## Homo sapiens SELK, Selenoprotein K [A8K0M9]

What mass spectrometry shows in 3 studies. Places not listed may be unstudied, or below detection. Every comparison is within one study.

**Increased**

human Ff-I01 iPSCs differentiated into hepatocyte-like cells in 2D culture; day 4 of differentiation vs day 0 iPSCs: 3.7-fold (n=2)
human Ff-I01 iPSCs differentiated into hepatocyte-like cells in 2D culture; day 7 of differentiation vs day 0 iPSCs: 3.5-fold (n=3)
human Ff-I01 iPSCs differentiated into hepatocyte-like cells in 2D culture; day 9 of differentiation vs day 0 iPSCs: 2.8-fold (n=3)
human Ff-I01 iPSCs differentiated into hepatocyte-like cells in 2D culture; day 11 of differentiation vs day 0 iPSCs: 2.9-fold (n=3); this study has 3 more such comparisons
pancreatic cells differentiated in vitro from human embryonic stem cell line HUES8; day 59 duct-like organoids vs day 13 pancreatic progenitors: 1.3-fold (n=3)

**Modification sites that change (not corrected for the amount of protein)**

S51 phosphorylation (F8WAX7): human RPE-1 retinal pigment epithelial cells; DYRK1A(WT)-SFB overexpression vs parental: 2.1-fold lower (n=4)
S51 phosphorylation (F8WAX7): human RPE-1 retinal pigment epithelial cells; kinase-dead DYRK1A(K188R)-SFB vs wild-type DYRK1A-SFB overexpression: 2.1-fold higher (n=4)